Srebf1 (Sterol regulatory element-binding protein 1) in Mus musculus [Q9WTN3]

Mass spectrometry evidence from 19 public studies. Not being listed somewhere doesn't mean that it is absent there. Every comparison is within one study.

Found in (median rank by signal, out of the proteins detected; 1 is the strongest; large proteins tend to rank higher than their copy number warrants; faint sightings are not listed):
  kidney tubules — #2900 of 6600 (1 study)
  kidney — #4700 of 9200 (2 studies, 3100 to 6300)
  B16-F10 cells — #4300 of 7400 (1 study)
  liver — #4600 of 6800 (8 studies, middle half 4200 to 4900)
  brain — #6100 of 11000 (1 study)
  hepatoma cells — #6000 of 8600 (1 study)

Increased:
  CD3/CD28 stimulation for 48 h vs not stimulated, Foxk1 knockout — CD8+ T cells from wild-type mice — quantified only in KO 48 h (n=4)
  LPS (24 h) vs untreated, in Kdm5b knockout cells — immortalized adult-derived mouse microglial (IMG) cells — 1.8-fold (n=3)
  Kdm5b knockout pool vs wild type, both with LPS for 24 h — immortalized adult-derived mouse microglial (IMG) cells — 1.6-fold (n=3)
  high-fat diet vs normal chow diet — liver of mice — 1.8-fold (n=8)
  cold (5 °C) vs thermoneutral (30 °C), 3 weeks — subcutaneous white adipose tissue of male C57BL/6J mice — 2-fold (n=5)

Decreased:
  200 nM halofuginone (5 h) vs untreated, in eIF2α S/S cells — mouse embryonic fibroblasts with wild-type eIF2α (S/S) — 1.5-fold (n=2)
  200 nM halofuginone (5 h) vs untreated, in eIF2α A/A cells — mouse embryonic fibroblasts with non-phosphorylatable eIF2α (S51A, A/A) — 1.7-fold (n=2)
  CDAHFD vs regular chow — liver of mice — 3.6-fold (n=6)
  24 h 2D culture of primary hepatocytes vs whole liver — primary hepatocytes isolated from liver of adult male C57BL/6NTac mice and 2D-cultured vs liver of adult male C57BL/6NTac mice — quantified only in Liver (n=8)

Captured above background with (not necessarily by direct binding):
  TRF2 ChIP vs IgG ChIP — ChIP pull-downs of crosslinked chromatin from mouse R1E embryonic stem cells — quantified only in TRF2 ChIP (n=4)
  TRF2 ChIP vs IgG ChIP — ChIP pull-downs of crosslinked chromatin from mouse liver — quantified only in TRF2 ChIP (n=4)